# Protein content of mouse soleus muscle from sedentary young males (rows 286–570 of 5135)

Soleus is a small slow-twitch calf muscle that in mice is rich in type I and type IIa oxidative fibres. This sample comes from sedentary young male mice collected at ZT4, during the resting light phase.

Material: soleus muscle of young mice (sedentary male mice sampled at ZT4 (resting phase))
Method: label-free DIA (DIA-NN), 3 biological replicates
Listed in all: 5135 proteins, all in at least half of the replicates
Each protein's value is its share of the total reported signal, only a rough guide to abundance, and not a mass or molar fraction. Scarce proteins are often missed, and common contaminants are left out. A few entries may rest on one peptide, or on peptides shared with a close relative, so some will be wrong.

| Rank | Gene name | Accession | Amount (ppm) |
| --- | --- | --- | --- |
| 286 | Mpz | A0A5F8MPM4 | 410 |
| 287 | Smyd1 | P97443 | 410 |
| 288 | Prdx3 | P20108 | 400 |
| 289 | Echs1 | Q8BH95 | 400 |
| 290 | Atp2a3 | Q64518 | 390 |
| 291 | Mtnd5 | P03921 | 380 |
| 292 | Ndufb11 | O09111 | 380 |
| 293 | Rplp1 | P47955 | 370 |
| 294 | Ndufs4 | Q9CXZ1 | 360 |
| 295 | Rpl34 | Q9D1R9 | 360 |
| 296 | Bin1 | O08539 | 360 |
| 297 | Hsp90b1 | P08113 | 350 |
| 298 | Etfdh | Q921G7 | 350 |
| 299 | Hrc | G5E8J6 | 350 |
| 300 | Phb1 | P67778 | 350 |
| 301 | Pfn1 | P62962 | 340 |
| 302 | Tln2 | A0A1L1SQ51 | 340 |
| 303 | Ndufb6 | Q3UIU2 | 340 |
| 304 | Aldh2 | P47738 | 340 |
| 305 | Ndufb3 | Q9CQZ6 | 340 |
| 306 | Gyg1 | V9GX26 | 340 |
| 307 | Dpt | Q9QZZ6 | 340 |
| 308 | Tpm4 | Q6IRU2 | 330 |
| 309 | Capza2 | P47754 | 330 |
| 310 | Cct7 | P80313 | 330 |
| 311 | Ogn | Q62000 | 330 |
| 312 | Mtch2 | Q791V5 | 330 |
| 313 | Ndufb1 | P0DN34 | 330 |
| 314 | F3 | A0A0G2JGS5 | 330 |
| 315 | Cd36 | Q08857 | 320 |
| 316 | Acads | Q07417 | 310 |
| 317 | Ndufv3 | Q8BK30 | 310 |
| 318 | H1-0 | P10922 | 310 |
| 319 | S100a6 | P14069 | 300 |
| 320 | Cpt2 | P52825 | 300 |
| 321 | Hint1 | P70349 | 300 |
| 322 | Lrpprc | Q6PB66 | 300 |
| 323 | Mug1 | P28665 | 300 |
| 324 | Crat | P47934 | 300 |
| 325 | ND4 | A9UIX0 | 290 |
| 326 | Anxa5 | P48036 | 290 |
| 327 | Ube2n | P61089 | 290 |
| 328 | Gsto1 | O09131 | 290 |
| 329 | Arhgdia | Q99PT1 | 290 |
| 330 | Dmd | P11531 | 290 |
| 331 | Ncl | P09405 | 280 |
| 332 | Coq9 | Q8K1Z0 | 280 |
| 333 | Asph | A2AL78 | 280 |
| 334 | Gstm1 | P10649 | 280 |
| 335 | Phb2 | O35129 | 280 |
| 336 | Ampd1 | Q3V1D3 | 280 |
| 337 | Fkbp1a | P26883 | 280 |
| 338 | Prep | Q9QUR6 | 280 |
| 339 | Txn | P10639 | 270 |
| 340 | Eef2 | P58252 | 270 |
| 341 | Dnajc19 | Q9CQV7 | 270 |
| 342 | Ivd | Q9JHI5 | 270 |
| 343 | Vapb | Q9QY76 | 270 |
| 344 | Serpina1b | Q3KQQ4 | 270 |
| 345 | Lum | P51885 | 270 |
| 346 | Cox7b | P56393 | 270 |
| 347 | Q61649 | Q61649 | 270 |
| 348 | Lmna | P48678 | 270 |
| 349 | Mix23 | Q8R3Q6 | 270 |
| 350 | Eef1a1 | P10126 | 260 |
| 351 | Wdr1 | O88342 | 260 |
| 352 | Apoa1 | Q00623 | 260 |
| 353 | Col6a2 | Q02788 | 260 |
| 354 | H1-2 | P15864 | 260 |
| 355 | Chchd3 | Q9CRB9 | 260 |
| 356 | Pdlim3 | O70209 | 260 |
| 357 | Naca | P70670 | 260 |
| 358 | Ywhaz | P63101 | 250 |
| 359 | Tubb5 | P99024 | 250 |
| 360 | Ndufa11 | Q9D8B4 | 250 |
| 361 | Trap1 | Q9CQN1 | 250 |
| 362 | Yars1 | A2A7S7 | 250 |
| 363 | mt-Co3 | P00416 | 250 |
| 364 | Agl | F8VPN4 | 250 |
| 365 | Ppp2r1a | Q76MZ3 | 240 |
| 366 | Sptan1 | P16546 | 240 |
| 367 | Cav1 | P49817 | 240 |
| 368 | Hk2 | O08528 | 240 |
| 369 | Aldh6a1 | Q9EQ20 | 240 |
| 370 | Mpc1 | P63030 | 240 |
| 371 | Atox1 | O08997 | 240 |
| 372 | Eef1g | Q9D8N0 | 230 |
| 373 | Rab10 | P61027 | 230 |
| 374 | Sar1a | Q99JZ4 | 230 |
| 375 | Col12a1 | Q60847 | 230 |
| 376 | Serpina3k | A0A0R4J0I1 | 230 |
| 377 | Rplp2 | P99027 | 220 |
| 378 | Ndufs8 | Q8K3J1 | 220 |
| 379 | Tuba1c | P68373 | 220 |
| 380 | Isoc2a | P85094 | 220 |
| 381 | Msn | P26041 | 220 |
| 382 | Ndufa7 | Q9Z1P6 | 220 |
| 383 | Ube2l3 | P68037 | 220 |
| 384 | Ehd2 | Q8BH64 | 220 |
| 385 | Tpt1 | P63028 | 210 |
| 386 | Tmod4 | Q9JLH8 | 210 |
| 387 | Acy1 | A0A0R4J050 | 210 |
| 388 | Pdhx | Q8BKZ9 | 210 |
| 389 | Gdi2 | Q61598 | 210 |
| 390 | Serpina1a | P07758 | 210 |
| 391 | Rps16 | P14131 | 210 |
| 392 | Hspa1b | P17879 | 200 |
| 393 | P4hb | P09103 | 200 |
| 394 | Kgd4 | Q9CQX8 | 200 |
| 395 | Slc12a2 | P55012 | 200 |
| 396 | Synpo2l | B2RQK7 | 200 |
| 397 | Acsl6 | Q91WC3 | 200 |
| 398 | Slc25a5 | P51881 | 200 |
| 399 | Sgcg | P82348 | 200 |
| 400 | Nrap | Q80XB4 | 200 |
| 401 | Calm1/Calm2/Calm3 | P0DP26 | 190 |
| 402 | Nck1 | Q99M51 | 190 |
| 403 | Mipep | A6H611 | 190 |
| 404 | ND1 | A0A023J609 | 190 |
| 405 | Hspb2 | Q99PR8 | 190 |
| 406 | Adprhl1 | A0A0N4SVK8 | 190 |
| 407 | Selenbp1 | P17563 | 190 |
| 408 | Hint2 | Q9D0S9 | 190 |
| 409 | Eif4a1 | P60843 | 190 |
| 410 | Rab12 | P35283 | 190 |
| 411 | Pgp | Q8CHP8 | 190 |
| 412 | Hspb8 | Q9JK92 | 190 |
| 413 | Rps7 | P62082 | 180 |
| 414 | Npepps | Q11011 | 180 |
| 415 | Mylk | Q6PDN3 | 180 |
| 416 | Gapdhrt | S4R1W1 | 180 |
| 417 | Klhl40 | Q9D783 | 180 |
| 418 | Rmnd1 | Q8CI78 | 180 |
| 419 | Hmgb1 | P63158 | 180 |
| 420 | Hspg2 | E9PZ16 | 180 |
| 421 | Ppp1ca | P62137 | 180 |
| 422 | Ndufb7 | Q9CR61 | 180 |
| 423 | Myl6 | Q60605 | 180 |
| 424 | Rpl38 | Q9JJI8 | 180 |
| 425 | Ctsd | P18242 | 180 |
| 426 | Afg2a | Q3UMC0 | 180 |
| 427 | Hdhd2 | Q3UGR5 | 180 |
| 428 | Myh10 | Q61879 | 180 |
| 429 | Arl6ip5 | Q8R5J9 | 180 |
| 430 | Eif6 | O55135 | 180 |
| 431 | Slc25a20 | Q9Z2Z6 | 180 |
| 432 | Trip10 | Q8CJ53 | 180 |
| 433 | Thbs4 | Q9Z1T2 | 170 |
| 434 | Smpx | Q9DC77 | 170 |
| 435 | Hibadh | Q99L13 | 170 |
| 436 | Rps13 | P62301 | 170 |
| 437 | Hnrnpm | A0A1S6GWJ8 | 170 |
| 438 | Oplah | Q8K010 | 170 |
| 439 | Serpinb6 | Q60854 | 170 |
| 440 | mt-Nd3 | P03899 | 170 |
| 441 | Serpinh1 | P19324 | 170 |
| 442 | Hsd17b10 | Q99N15 | 160 |
| 443 | Gbe1 | Q9D6Y9 | 160 |
| 444 | Ech1 | O35459 | 160 |
| 445 | Spr | Q64105 | 160 |
| 446 | Myoz3 | Q8R4E4 | 160 |
| 447 | Tmod1 | P49813 | 160 |
| 448 | Me1 | P06801 | 160 |
| 449 | Eef1d | P57776 | 160 |
| 450 | Slc4a1 | P04919 | 160 |
| 451 | Rps4x | P62702 | 160 |
| 452 | Mbp | A0A411P8U6 | 160 |
| 453 | Nid1 | P10493 | 160 |
| 454 | Adh5 | P28474 | 160 |
| 455 | Cand1 | Q6ZQ38 | 160 |
| 456 | Rps20 | P60867 | 150 |
| 457 | Pfn2 | Q9JJV2 | 150 |
| 458 | Nutf2 | P61971 | 150 |
| 459 | Tppp3 | Q9CRB6 | 150 |
| 460 | Ppp1cb | P62141 | 150 |
| 461 | Uba1 | Q02053 | 150 |
| 462 | Tns1 | A0A087WQS0 | 150 |
| 463 | Actr1a | P61164 | 150 |
| 464 | Tkfc | Q8VC30 | 150 |
| 465 | Plcd1 | Q8R3B1 | 150 |
| 466 | Esd | Q9R0P3 | 150 |
| 467 | Capzb | A2AMW0 | 150 |
| 468 | Lamc1 | F8VQJ3 | 150 |
| 469 | Limch1 | A0A571BG24 | 150 |
| 470 | Prkaca | P05132 | 150 |
| 471 | Fbn2 | Q61555 | 150 |
| 472 | Apoo | Q3KNM9 | 150 |
| 473 | Rras2 | P62071 | 150 |
| 474 | Adsl | P54822 | 150 |
| 475 | Hibch | Q8QZS1 | 150 |
| 476 | Cars1 | Q3U716 | 150 |
| 477 | Mpi | Q924M7 | 150 |
| 478 | Rps10 | Q3U9P0 | 150 |
| 479 | Clip1 | F8WIA1 | 140 |
| 480 | Fhl3 | Q9R059 | 140 |
| 481 | Pvalb | P32848 | 140 |
| 482 | Banf1 | O54962 | 140 |
| 483 | Gpd1 | E0CXN5 | 140 |
| 484 | Rpl12 | P35979 | 140 |
| 485 | Rps28 | P62858 | 140 |
| 486 | Prxl2a | Q9CYH2 | 140 |
| 487 | Dynll2 | Q9D0M5 | 140 |
| 488 | Tecr | Q9CY27 | 140 |
| 489 | Mybpc2 | Q5XKE0 | 140 |
| 490 | Synpo | E9Q3E2 | 140 |
| 491 | Letm1 | Q9Z2I0 | 140 |
| 492 | Pdk1 | Q8BFP9 | 140 |
| 493 | Hspa2 | P17156 | 140 |
| 494 | Dhrs4 | Q99LB2 | 140 |
| 495 | Abhd11 | Q8K4F5 | 130 |
| 496 | Ndufa3 | Q9CQ91 | 130 |
| 497 | Dync1h1 | Q9JHU4 | 130 |
| 498 | Coq10a | A0A1W2P7J1 | 130 |
| 499 | Apoa2 | P09813 | 130 |
| 500 | Smtnl1 | Q99LM3 | 130 |
| 501 | Agpat2 | Q8K3K7 | 130 |
| 502 | Actc1 | Q3UIJ3 | 130 |
| 503 | Anxa11 | P97384 | 130 |
| 504 | Ca2 | P00920 | 130 |
| 505 | Ran | P62827 | 130 |
| 506 | Sars2 | Q9JJL8 | 130 |
| 507 | Fkbp3 | Q62446 | 130 |
| 508 | Pura | P42669 | 130 |
| 509 | Akap1 | O08715 | 130 |
| 510 | Ahsg | P29699 | 130 |
| 511 | Glud1 | P26443 | 120 |
| 512 | Glrx | Q9QUH0 | 120 |
| 513 | Rpsa | P14206 | 120 |
| 514 | Pc | Q05920 | 120 |
| 515 | Rps25 | P62852 | 120 |
| 516 | Timm13 | P62075 | 120 |
| 517 | Pi4ka | E9Q3L2 | 120 |
| 518 | Akr1b10 | G5E895 | 120 |
| 519 | S100a10 | P08207 | 120 |
| 520 | Rpl6 | P47911 | 120 |
| 521 | Aldh4a1 | Q8CHT0 | 120 |
| 522 | Acyp2 | P56375 | 120 |
| 523 | Adhfe1 | Q8R0N6 | 120 |
| 524 | Mtnd1 | P03888 | 120 |
| 525 | Cdh13 | Q9WTR5 | 120 |
| 526 | Uchl1 | Q9R0P9 | 120 |
| 527 | Tnnt2 | P50752 | 120 |
| 528 | Hspa1l | P16627 | 120 |
| 529 | Rps27a | P62983 | 120 |
| 530 | Timm8a1 | Q9WVA2 | 120 |
| 531 | Fkbp8 | O35465 | 120 |
| 532 | Dnaja4 | Q9JMC3 | 120 |
| 533 | Acadsb | Q9DBL1 | 120 |
| 534 | Acp1 | Q9D358 | 120 |
| 535 | Lta4h | P24527 | 110 |
| 536 | Hhatl | Q9D1G3 | 110 |
| 537 | Rpl11 | Q9CXW4 | 110 |
| 538 | Psmd7 | P26516 | 110 |
| 539 | Lamb2 | Q61292 | 110 |
| 540 | Ube2d3 | Q9D7F5 | 110 |
| 541 | Hpn | Q3U0U6 | 110 |
| 542 | Mt-Cyb | P00158 | 110 |
| 543 | Rtn4 | Q99P72 | 110 |
| 544 | Pzp | Q61838 | 110 |
| 545 | Lypla1 | P97823 | 110 |
| 546 | S100a1 | Q91V77 | 110 |
| 547 | Snta1 | A2AKD7 | 110 |
| 548 | Rplp0 | P14869 | 110 |
| 549 | Rps12 | P63323 | 110 |
| 550 | Cyb5r3 | Q9DCN2 | 110 |
| 551 | Psmc5 | P62196 | 110 |
| 552 | Hnrnpa3 | Q8BG05 | 110 |
| 553 | Rack1 | P68040 | 110 |
| 554 | Pgam1 | Q9DBJ1 | 110 |
| 555 | Rps3 | P62908 | 110 |
| 556 | Cr1l | Q64735 | 110 |
| 557 | Rpl4 | Q9D8E6 | 110 |
| 558 | Mtco1 | P00397 | 110 |
| 559 | Rdh14 | Q9ERI6 | 110 |
| 560 | Rpl18 | P35980 | 110 |
| 561 | H2az1/H2az2 | P0C0S6 | 110 |
| 562 | Hspa4 | Q3U2G2 | 110 |
| 563 | Inpp4b | E9PVM1 | 110 |
| 564 | Vcl | Q64727 | 110 |
| 565 | Rars1 | Q9D0I9 | 110 |
| 566 | Camk2d | A0A0G2JGS4 | 110 |
| 567 | Chchd2 | Q9D1L0 | 100 |
| 568 | Eif3g | Q9Z1D1 | 100 |
| 569 | Hpx | Q91X72 | 100 |
| 570 | Prkar2a | A0A0A6YX73 | 100 |